== PA1517 – NodB homology domain-containing protein in Pseudomonas aeruginosa [Q9I3J6] ==

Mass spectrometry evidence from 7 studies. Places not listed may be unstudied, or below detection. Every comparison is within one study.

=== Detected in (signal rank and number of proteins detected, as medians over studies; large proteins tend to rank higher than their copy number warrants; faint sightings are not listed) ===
cultured cells: rank 1800 of 3400 (5 studies, 790 to 2300)
cultured cells (Pseudomonas aeruginosa with Pseudomonas phage phiKZ): rank 1900 of 2700 (1 study)

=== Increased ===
Pseudomonas aeruginosa cultured in LB medium to early stationary phase; oxaborole-resistant mutant 10 vs wild type: 1.7x (n=4)
Pseudomonas aeruginosa cultured in LB medium to early stationary phase; oxaborole-resistant mutant 11 vs wild type: 2.4x (n=4)

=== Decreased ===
Pseudomonas aeruginosa clinical isolate LESB58 grown in cation-adjusted Mueller-Hinton broth; carbenicillin (4 h) vs untreated 4 h control: 2.4x (n=4)
Pseudomonas aeruginosa PAO1 cells; 10 µM D3 vs DMSO: 1.6x (n=4)